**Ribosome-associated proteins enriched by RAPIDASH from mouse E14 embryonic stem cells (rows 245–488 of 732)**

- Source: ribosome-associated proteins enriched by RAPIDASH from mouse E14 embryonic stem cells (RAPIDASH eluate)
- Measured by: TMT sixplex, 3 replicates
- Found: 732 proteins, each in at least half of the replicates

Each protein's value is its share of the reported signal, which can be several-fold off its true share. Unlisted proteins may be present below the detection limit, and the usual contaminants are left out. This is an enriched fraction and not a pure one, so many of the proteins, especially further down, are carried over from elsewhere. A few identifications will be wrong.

245. Mov10, Putative helicase MOV-10: 700 ppm, known location: cytoplasm and p-body
246. Nmt1, Glycylpeptide N-tetradecanoyltransferase 1: 700 ppm, known location: cytoplasm and cytosol
247. Srsf6, Serine/arginine-rich splicing factor 6: 690 ppm, known location: nucleus
248. Elavl1, ELAV-like protein 1: 670 ppm, known location: cytoplasm and nucleus
249. Nap1l1, Nucleosome assembly protein 1-like 1: 670 ppm, known location: nucleus and cytoplasm
250. Hnrnpl, Heterogeneous nuclear ribonucleoprotein L: 670 ppm, known location: nucleus and nucleoplasm
251. Riok2, Serine/threonine-protein kinase RIO2: 660 ppm, known location: cytoplasm
252. Gnl3, Guanine nucleotide-binding protein-like 3: 660 ppm, known location: nucleus and nucleolus
253. Atp5f1c, ATP synthase F(1) complex subunit gamma, mitochondrial: 660 ppm, known location: mitochondrion
254. Upf1, Regulator of nonsense transcripts 1: 650 ppm, known location: cytoplasm and p-body
255. Mrpl3, Large ribosomal subunit protein uL3m: 650 ppm, known location: mitochondrion
256. Srpk1, SRSF protein kinase 1: 650 ppm, known location: cytoplasm and nucleus
257. Eral1, GTPase Era, mitochondrial: 650 ppm, known location: mitochondrion
258. Eef1b, Elongation factor 1-beta: 650 ppm
259. Mrto4, mRNA turnover protein 4 homolog: 650 ppm, known location: nucleus and nucleolus
260. Mrps27, Small ribosomal subunit protein mS27: 640 ppm, known location: cytoplasm and mitochondrion
261. Psmb7, Proteasome subunit beta type-7: 630 ppm, known location: cytoplasm and nucleus
262. Rif1, Telomere-associated protein RIF1: 630 ppm, known location: nucleus and chromosome
263. Prpf19, Pre-mRNA-processing factor 19: 620 ppm, known location: nucleus and nucleoplasm
264. Hist1h2bp/H2bc12/H2bc4/…, Histone H2B type 1-P: 610 ppm, known location: nucleus and chromosome
265. Ssrp1, FACT complex subunit SSRP1: 600 ppm, known location: nucleus and chromosome
266. Rbmxl1/Rbmx, RNA binding motif protein, X-linked-like-1: 590 ppm, known location: nucleus
267. Vdac1, Non-selective voltage-gated ion channel VDAC1: 590 ppm, known location: mitochondrion and cell membrane
268. Ywhae, 14-3-3 protein epsilon: 590 ppm, known location: nucleus and cytoplasm
269. Pno1, RNA-binding protein PNO1: 580 ppm, known location: nucleus and nucleolus
270. Mrpl45, Large ribosomal subunit protein mL45: 580 ppm, known location: mitochondrion
271. Copb2, Coatomer subunit beta': 580 ppm, known location: cytoplasm and cytosol
272. Hnrnpa2b1, Heterogeneous nuclear ribonucleoproteins A2/B1: 570 ppm, known location: nucleus and nucleoplasm
273. Bysl, Bystin: 560 ppm, known location: cytoplasm and nucleus
274. Vdac2, Non-selective voltage-gated ion channel VDAC2: 560 ppm, known location: mitochondrion and membrane
275. Eif3j1/Eif3j2, Eukaryotic translation initiation factor 3 subunit J-A: 560 ppm, known location: cytoplasm
276. H1-1, Histone H1.1: 560 ppm, known location: nucleus and chromosome
277. Smarcc1, SWI/SNF complex subunit SMARCC1: 550 ppm, known location: nucleus and cytoplasm
278. Banf1, Barrier-to-autointegration factor: 540 ppm, known location: nucleus and chromosome
279. Kpna2, Importin subunit alpha-1: 540 ppm, known location: cytoplasm and nucleus
280. Pura, Transcriptional activator protein Pur-alpha: 540 ppm, known location: nucleus
281. Snrpd3, Small nuclear ribonucleoprotein Sm D3: 540 ppm, known location: cytoplasm and cytosol
282. Rplp1, Large ribosomal subunit protein P1: 540 ppm
283. Mrps22, Small ribosomal subunit protein mS22: 530 ppm, known location: mitochondrion
284. Myo1b, Unconventional myosin-Ib: 530 ppm
285. Znf354c/Zscan21/Zfp62, Zinc finger protein 354C: 530 ppm, known location: nucleus and cytoplasm
286. Ltv1, Protein LTV1 homolog: 530 ppm
287. Prrc2c, Protein PRRC2C: 520 ppm, known location: cytoplasm and stress granule
288. Eftud2, 116 kDa U5 small nuclear ribonucleoprotein component: 520 ppm, known location: nucleus
289. Cnot1, CCR4-NOT transcription complex subunit 1: 510 ppm, known location: cytoplasm and p-body
290. Zc3h15, Zinc finger CCCH domain-containing protein 15: 510 ppm, known location: cytoplasm and nucleus
291. Fxr1, RNA-binding protein FXR1: 510 ppm, known location: cytoplasm and cytoplasmic ribonucleoprotein granule
292. Dlat, Dihydrolipoyllysine-residue acetyltransferase component of pyruvate dehydrogenase complex, mitochondrial: 510 ppm, known location: mitochondrion
293. Prmt5, Protein arginine N-methyltransferase 5: 500 ppm, known location: cytoplasm and nucleus
294. Mrpl37, Large ribosomal subunit protein mL37: 500 ppm, known location: mitochondrion
295. Ppp1cc/Ppp1cb, Serine/threonine-protein phosphatase PP1-gamma catalytic subunit: 500 ppm, known location: cytoplasm and nucleus
296. Mrps34, Small ribosomal subunit protein mS34: 490 ppm, known location: mitochondrion
297. Srsf1, Serine/arginine-rich splicing factor 1: 490 ppm, known location: cytoplasm and nucleus
298. Rangap1, Ran GTPase-activating protein 1: 480 ppm, known location: cytoplasm and nucleus
299. Snrpb/Snrpn, Small nuclear ribonucleoprotein-associated protein B: 480 ppm, known location: cytoplasm and cytosol
300. Cnot3, CCR4-NOT transcription complex subunit 3: 470 ppm, known location: nucleus and cytoplasm
301. Cse1l, Exportin-2: 470 ppm, known location: cytoplasm and nucleus
302. Mrpl19, Large ribosomal subunit protein bL19m: 470 ppm, known location: mitochondrion
303. Cdk1, Cyclin-dependent kinase 1: 470 ppm, known location: nucleus and cytoplasm
304. Snrpd2, Small nuclear ribonucleoprotein Sm D2: 460 ppm, known location: cytoplasm and cytosol
305. Prpsap1, Phosphoribosyl pyrophosphate synthase-associated protein 1: 460 ppm
306. Prpf8, Pre-mRNA-processing-splicing factor 8: 460 ppm, known location: nucleus
307. Pcna, Proliferating cell nuclear antigen: 460 ppm, known location: nucleus
308. Prps1, Ribose-phosphate pyrophosphokinase 1: 450 ppm
309. Dnaja1, DnaJ homolog subfamily A member 1: 440 ppm, known location: membrane and cytoplasm
310. Ddx18, ATP-dependent RNA helicase DDX18: 440 ppm, known location: nucleus and nucleolus
311. Hnrnpa0, Heterogeneous nuclear ribonucleoprotein A0: 440 ppm, known location: nucleus
312. Srsf3, Serine/arginine-rich splicing factor 3: 430 ppm, known location: nucleus and cytoplasm
313. Ywhag, 14-3-3 protein gamma: 430 ppm, known location: cytoplasm and cytosol
314. Hnrnpc, Heterogeneous nuclear ribonucleoproteins C1/C2: 430 ppm, known location: nucleus
315. Wdr5, WD repeat-containing protein 5: 430 ppm, known location: nucleus
316. Hnrnpk, Heterogeneous nuclear ribonucleoprotein K: 420 ppm, known location: cytoplasm and nucleus
317. Mrpl46, Large ribosomal subunit protein mL46: 420 ppm, known location: mitochondrion
318. Rsl1d1, Ribosomal L1 domain-containing protein 1: 420 ppm, known location: nucleus and nucleolus
319. Rbbp4/Rbbp7, Histone-binding protein RBBP4: 410 ppm, known location: nucleus and chromosome
320. Drg1, Developmentally-regulated GTP-binding protein 1: 410 ppm, known location: nucleus and cytoplasm
321. Rcc2, Protein RCC2: 410 ppm, known location: nucleus and nucleolus
322. Lmnb1, Lamin-B1: 410 ppm, known location: nucleus
323. Slc25a13, Electrogenic aspartate/glutamate antiporter SLC25A13, mitochondrial: 400 ppm, known location: mitochondrion
324. Xpo1, Exportin-1: 400 ppm, known location: cytoplasm and nucleus
325. Nemf, Ribosome quality control complex subunit NEMF: 400 ppm, known location: cytoplasm and cytosol
326. Ndufs1, NADH-ubiquinone oxidoreductase 75 kDa subunit, mitochondrial: 400 ppm, known location: mitochondrion
327. Chd4, Chromodomain-helicase-DNA-binding protein 4: 400 ppm, known location: nucleus and cytoplasm
328. Copb1, Coatomer subunit beta: 390 ppm, known location: cytoplasm and Golgi
329. Dhx9, ATP-dependent RNA helicase A: 390 ppm, known location: nucleus and nucleoplasm
330. Atp5f1d, ATP synthase F(1) complex subunit delta, mitochondrial: 390 ppm, known location: mitochondrion
331. Stoml2, Stomatin-like protein 2, mitochondrial: 390 ppm, known location: cell membrane and mitochondrion
332. Uqcrc2, Cytochrome b-c1 complex subunit 2, mitochondrial: 390 ppm, known location: mitochondrion
333. Usp14, Ubiquitin carboxyl-terminal hydrolase 14: 380 ppm, known location: cytoplasm and cell membrane
334. Mrps17, Small ribosomal subunit protein uS17m: 380 ppm, known location: mitochondrion
335. Ndufv1, NADH dehydrogenase [ubiquinone] flavoprotein 1, mitochondrial: 380 ppm, known location: mitochondrion
336. Ddx6, Probable ATP-dependent RNA helicase DDX6: 380 ppm, known location: cytoplasm and p-body
337. Mrpl20, Large ribosomal subunit protein bL20m: 380 ppm, known location: mitochondrion
338. Mrpl35, Large ribosomal subunit protein bL35m: 380 ppm, known location: mitochondrion
339. Sf3a3, Splicing factor 3A subunit 3: 380 ppm, known location: nucleus
340. Vars1, Valine--tRNA ligase: 370 ppm
341. Hmgb1, High mobility group protein B1: 370 ppm, known location: nucleus and cytoplasm
342. Mrps35, Small ribosomal subunit protein mS35: 370 ppm, known location: mitochondrion
343. Rad50, DNA repair protein RAD50: 360 ppm, known location: nucleus and chromosome
344. Eif5b, Eukaryotic translation initiation factor 5B: 360 ppm, known location: cytoplasm
345. Ywhaz, 14-3-3 protein zeta/delta: 360 ppm, known location: cytoplasm and melanosome
346. Ddx17, Probable ATP-dependent RNA helicase DDX17: 360 ppm, known location: nucleus and nucleolus
347. Xpo5, Exportin-5: 360 ppm, known location: nucleus and cytoplasm
348. Mrpl49, Large ribosomal subunit protein mL49: 350 ppm, known location: mitochondrion
349. Dhx29, ATP-dependent RNA helicase DHX29: 350 ppm, known location: cytoplasm
350. Pabpn1, Polyadenylate-binding protein 2: 350 ppm, known location: cytoplasm and nucleus
351. Dppa5a, Developmental pluripotency-associated protein 5A: 340 ppm, known location: cytoplasm
352. Gtpbp4, GTP-binding protein 4: 340 ppm, known location: nucleus and nucleolus
353. Usp10, Ubiquitin carboxyl-terminal hydrolase 10: 340 ppm, known location: cytoplasm and nucleus
354. Uqcrc1, Cytochrome b-c1 complex subunit 1, mitochondrial: 340 ppm, known location: mitochondrion
355. Smc2, Structural maintenance of chromosomes protein 2: 340 ppm, known location: nucleus and cytoplasm
356. Cbx3/Cbx5, Chromobox protein homolog 3: 340 ppm, known location: nucleus
357. Hnrnpa1, Heterogeneous nuclear ribonucleoprotein A1: 330 ppm, known location: nucleus and cytoplasm
358. Pelp1, Proline-, glutamic acid- and leucine-rich protein 1: 330 ppm, known location: nucleus and nucleolus
359. Rpl22l1, Ribosomal protein eL22-like 1: 330 ppm
360. Atp5pb, ATP synthase peripheral stalk subunit b, mitochondrial: 330 ppm, known location: mitochondrion
361. Psmd8, 26S proteasome non-ATPase regulatory subunit 8: 320 ppm
362. Gcn1, Stalled ribosome sensor GCN1: 320 ppm, known location: cytoplasm
363. Atp5po, ATP synthase peripheral stalk subunit OSCP, mitochondrial: 320 ppm, known location: mitochondrion
364. Psme4, Proteasome activator complex subunit 4: 320 ppm, known location: cytoplasm and cytosol
365. Csnk2a2, Casein kinase II subunit alpha': 320 ppm, known location: nucleus and cytoplasm
366. Ran, GTP-binding nuclear protein Ran: 320 ppm, known location: nucleus and cytoplasm
367. Mrpl24, Large ribosomal subunit protein uL24m: 320 ppm, known location: mitochondrion
368. Mrpl1, Large ribosomal subunit protein uL1m: 320 ppm, known location: mitochondrion
369. Supt16h, FACT complex subunit SPT16: 310 ppm, known location: nucleus and chromosome
370. Msh6, DNA mismatch repair protein Msh6: 310 ppm, known location: nucleus and chromosome
371. Usp9x, Ubiquitin carboxyl-terminal hydrolase 9X: 310 ppm, known location: cytoplasm and cytosol
372. Nono, Non-POU domain-containing octamer-binding protein: 310 ppm, known location: nucleus and nucleolus
373. Mrpl38, Large ribosomal subunit protein mL38: 300 ppm, known location: mitochondrion
374. Ppia, Peptidyl-prolyl cis-trans isomerase A: 300 ppm, known location: cytoplasm and secreted
375. Lbr, Delta(14)-sterol reductase LBR: 300 ppm, known location: nucleus and cytoplasm
376. Mrpl28, Large ribosomal subunit protein bL28m: 300 ppm, known location: mitochondrion
377. Mcm3, DNA replication licensing factor MCM3: 300 ppm, known location: nucleus and chromosome
378. Ppp2r1a, Serine/threonine-protein phosphatase 2A 65 kDa regulatory subunit A alpha isoform: 290 ppm, known location: cytoplasm and nucleus
379. Snrnp200, U5 small nuclear ribonucleoprotein 200 kDa helicase: 290 ppm, known location: nucleus
380. Hdac1, Histone deacetylase 1: 290 ppm, known location: nucleus
381. Mtrex, Exosome RNA helicase MTR4: 290 ppm, known location: nucleus and nucleoplasm
382. Ranbp2, E3 SUMO-protein ligase RanBP2: 290 ppm, known location: nucleus and nuclear pore complex
383. Mrps9, Small ribosomal subunit protein uS9m: 290 ppm, known location: mitochondrion
384. Mrpl16, Large ribosomal subunit protein uL16m: 290 ppm, known location: mitochondrion
385. Arcn1, Coatomer subunit delta: 290 ppm, known location: cytoplasm and Golgi
386. Mrpl13, Large ribosomal subunit protein uL13m: 290 ppm, known location: mitochondrion
387. Nufip2, FMR1-interacting protein NUFIP2: 290 ppm, known location: nucleus and cytoplasm
388. Immt, MICOS complex subunit Mic60: 280 ppm, known location: mitochondrion
389. Dap3, Small ribosomal subunit protein mS29: 280 ppm, known location: mitochondrion
390. Igf2bp3, Insulin-like growth factor 2 mRNA-binding protein 3: 280 ppm, known location: nucleus and cytoplasm
391. Ptcd3, Small ribosomal subunit protein mS39: 280 ppm, known location: mitochondrion
392. Ythdf2, YTH domain-containing family protein 2: 280 ppm, known location: cytoplasm and cytosol
393. Pkm, Pyruvate kinase PKM: 270 ppm, known location: cytoplasm and nucleus
394. Ebna1bp2, Probable rRNA-processing protein EBP2: 270 ppm, known location: nucleus and nucleolus
395. Apobec3, DNA dC->dU-editing enzyme APOBEC-3: 270 ppm, known location: cytoplasm
396. Mrpl21, Large ribosomal subunit protein bL21m: 270 ppm, known location: mitochondrion
397. Ppib, Peptidyl-prolyl cis-trans isomerase B: 270 ppm, known location: endoplasmic reticulum and melanosome
398. Rrp1b, Ribosomal RNA processing protein 1 homolog B: 260 ppm, known location: nucleus and nucleolus
399. Rbm39, RNA-binding protein 39: 260 ppm, known location: nucleus
400. Glud1, Glutamate dehydrogenase 1, mitochondrial: 260 ppm, known location: mitochondrion and endoplasmic reticulum
401. Nat10, RNA cytidine acetyltransferase: 260 ppm, known location: nucleus and nucleolus
402. Slc25a3, Solute carrier family 25 member 3: 260 ppm, known location: mitochondrion
403. Bcas2, Pre-mRNA-splicing factor SPF27: 260 ppm, known location: nucleus and nucleolus
404. Trim71, E3 ubiquitin-protein ligase TRIM71: 260 ppm, known location: cytoplasm and p-body
405. Psip1, PC4 and SFRS1-interacting protein: 260 ppm, known location: nucleus
406. Abcf1, ATP-binding cassette sub-family F member 1: 260 ppm, known location: cytoplasm and nucleus
407. Mrpl47, Large ribosomal subunit protein uL29m: 260 ppm, known location: mitochondrion
408. Txnl1, Thioredoxin-like protein 1: 250 ppm, known location: cytoplasm and nucleus
409. Xrcc5, X-ray repair cross-complementing protein 5: 250 ppm, known location: nucleus and nucleolus
410. Mrpl30, Large ribosomal subunit protein uL30m: 250 ppm, known location: mitochondrion
411. Dnajc2, DnaJ homolog subfamily C member 2: 250 ppm, known location: nucleus and cytoplasm
412. Vapa, Vesicle-associated membrane protein-associated protein A: 250 ppm, known location: endoplasmic reticulum and cell membrane
413. Mrpl44, Large ribosomal subunit protein mL44: 250 ppm, known location: mitochondrion
414. Senp3, Sentrin-specific protease 3: 250 ppm, known location: nucleus and nucleolus
415. Mrpl57, Large ribosomal subunit protein mL63: 250 ppm, known location: mitochondrion
416. Btf3l4, Transcription factor BTF3 homolog 4: 240 ppm
417. Sf3b1, Splicing factor 3B subunit 1: 240 ppm, known location: nucleus
418. Atp2a2, Sarcoplasmic/endoplasmic reticulum calcium ATPase 2: 240 ppm, known location: endoplasmic reticulum and sarcoplasmic reticulum membrane
419. Pcbp1, Poly(rC)-binding protein 1: 240 ppm, known location: nucleus and cytoplasm
420. Dnajc21, DnaJ homolog subfamily C member 21: 240 ppm, known location: cytoplasm and nucleus
421. Pds5a, Sister chromatid cohesion protein PDS5 homolog A: 240 ppm, known location: nucleus
422. Copg1, Coatomer subunit gamma-1: 240 ppm, known location: cytoplasm and cytosol
423. Brix1, Ribosome biogenesis protein BRX1 homolog: 240 ppm, known location: nucleus and nucleolus
424. Trmt1l, tRNA (guanine(27)-N(2))-dimethyltransferase: 230 ppm, known location: nucleus and nucleolus
425. Eif2b5, Translation initiation factor eIF2B subunit epsilon: 230 ppm, known location: cytoplasm and cytosol
426. Hspa14, Heat shock 70 kDa protein 14: 230 ppm, known location: cytoplasm and cytosol
427. Mrpl27, Large ribosomal subunit protein bL27m: 230 ppm, known location: mitochondrion
428. Mrpl40, Large ribosomal subunit protein mL40: 230 ppm, known location: mitochondrion
429. Usp7, Ubiquitin carboxyl-terminal hydrolase 7: 230 ppm, known location: nucleus and cytoplasm
430. Mrps30, Large ribosomal subunit protein mL65: 230 ppm, known location: mitochondrion
431. Ogdh, 2-oxoglutarate dehydrogenase complex component E1: 230 ppm, known location: mitochondrion and nucleus
432. Eif4a3, Eukaryotic initiation factor 4A-III: 230 ppm, known location: nucleus and cytoplasm
433. Vdac3, Non-selective voltage-gated ion channel VDAC3: 220 ppm, known location: mitochondrion and membrane
434. Eif1/Eif1b, Eukaryotic translation initiation factor 1: 220 ppm, known location: cytoplasm
435. Nsf, Vesicle-fusing ATPase: 220 ppm, known location: cytoplasm
436. Ipo5, Importin-5: 220 ppm, known location: cytoplasm and nucleus
437. Ubr5, E3 ubiquitin-protein ligase UBR5: 220 ppm, known location: nucleus and cytoplasm
438. Actr1b, Beta-centractin: 220 ppm, known location: cytoplasm and cytoskeleton
439. Srsf2, Serine/arginine-rich splicing factor 2: 220 ppm, known location: nucleus and nucleoplasm
440. Eif2b1, Translation initiation factor eIF2B subunit alpha: 220 ppm, known location: cytoplasm and cytosol
441. Eif4b, Eukaryotic translation initiation factor 4B: 220 ppm
442. Mrpl9, Large ribosomal subunit protein bL9m: 220 ppm, known location: mitochondrion
443. Mcm6, DNA replication licensing factor MCM6: 220 ppm, known location: nucleus and chromosome
444. Nipsnap1, Protein NipSnap homolog 1: 210 ppm, known location: mitochondrion
445. Trim25, E3 ubiquitin/ISG15 ligase TRIM25: 210 ppm, known location: cytoplasm and stress granule
446. Birc6, Dual E2 ubiquitin-conjugating enzyme/E3 ubiquitin-protein ligase BIRC6: 210 ppm, known location: Golgi and endosome
447. Exosc9, Exosome complex component RRP45: 210 ppm, known location: cytoplasm and nucleus
448. Rpl10l, Large ribosomal subunit protein uL16-like: 210 ppm, known location: cytoplasm
449. Srsf5, Serine/arginine-rich splicing factor 5: 210 ppm, known location: nucleus
450. Ybx1, Y-box-binding protein 1: 210 ppm, known location: cytoplasm and nucleus
451. Wdr77, Methylosome protein WDR77: 200 ppm, known location: nucleus and cytoplasm
452. Rfc2, Replication factor C subunit 2: 200 ppm, known location: nucleus
453. Ddx20, Probable ATP-dependent RNA helicase DDX20: 200 ppm, known location: cytoplasm and nucleus
454. Etf1, Eukaryotic peptide chain release factor subunit 1: 200 ppm, known location: cytoplasm
455. Hells, Lymphocyte-specific helicase: 200 ppm, known location: nucleus
456. Ccdc124, Coiled-coil domain-containing protein 124: 200 ppm, known location: cytoplasm and cytoskeleton
457. Dynll2, Dynein light chain 2, cytoplasmic: 200 ppm, known location: cytoplasm and cytoskeleton
458. H2ac13/Hist1h2ap/H2ac4/…, Histone H2A type 1-I: 200 ppm, known location: nucleus and chromosome
459. Mrpl41, Large ribosomal subunit protein mL41: 200 ppm, known location: mitochondrion
460. Prpf4, U4/U6 small nuclear ribonucleoprotein Prp4: 200 ppm, known location: nucleus
461. Farsb, Phenylalanine--tRNA ligase beta subunit: 200 ppm, known location: cytoplasm
462. Exosc4, Exosome complex component RRP41: 200 ppm, known location: cytoplasm and nucleus
463. Nop58, Nucleolar protein 58: 200 ppm, known location: nucleus and nucleolus
464. Tuba1a, Tubulin alpha-1A chain: 190 ppm, known location: cytoplasm and cytoskeleton
465. Ctnnd1, Catenin delta-1: 190 ppm, known location: cell junction and adherens junction
466. Eif2d, Eukaryotic translation initiation factor 2D: 190 ppm, known location: cytoplasm
467. Actl6a, Actin-like protein 6A: 190 ppm, known location: nucleus
468. Ivns1abp, Influenza virus NS1A-binding protein homolog: 190 ppm, known location: cytoplasm and cytoskeleton
469. Mcm7, DNA replication licensing factor MCM7: 190 ppm, known location: nucleus and chromosome
470. Dhx30, ATP-dependent RNA helicase DHX30: 190 ppm, known location: cytoplasm and mitochondrion
471. Psmd5, 26S proteasome non-ATPase regulatory subunit 5: 190 ppm
472. Ddx24, ATP-dependent RNA helicase DDX24: 190 ppm, known location: cytoplasm and nucleus
473. Exosc6, Exosome complex component MTR3: 190 ppm, known location: cytoplasm and nucleus
474. Mrpl2, Large ribosomal subunit protein uL2m: 190 ppm, known location: mitochondrion
475. Top3b, DNA topoisomerase 3-beta-1: 180 ppm
476. Rfc5, Replication factor C subunit 5: 180 ppm, known location: nucleus
477. Magohb/Magoh, Protein mago nashi homolog 2: 180 ppm, known location: nucleus
478. Rrp12, RRP12-like protein: 180 ppm, known location: nucleus and nucleolus
479. Strbp, Spermatid perinuclear RNA-binding protein: 180 ppm, known location: cytoplasm and cytoskeleton
480. Elp3, Elongator complex protein 3: 180 ppm, known location: cytoplasm and nucleus
481. Tubb2b/Tubb2a, Tubulin beta-2B chain: 180 ppm, known location: cytoplasm and cytoskeleton
482. Samm50, Sorting and assembly machinery component 50 homolog: 180 ppm, known location: mitochondrion and cytoplasm
483. Pelo, Protein pelota homolog: 180 ppm, known location: cytoplasm
484. Dlst, Dihydrolipoyllysine-residue succinyltransferase component of 2-oxoglutarate dehydrogenase complex, mitochondrial: 180 ppm, known location: mitochondrion and nucleus
485. Cope, Coatomer subunit epsilon: 180 ppm, known location: cytoplasm and Golgi
486. Srrt, Serrate RNA effector molecule homolog: 170 ppm, known location: nucleus and nucleoplasm
487. Rfc1, Replication factor C subunit 1: 170 ppm, known location: nucleus
488. Mrpl51, Large ribosomal subunit protein mL51: 170 ppm, known location: mitochondrion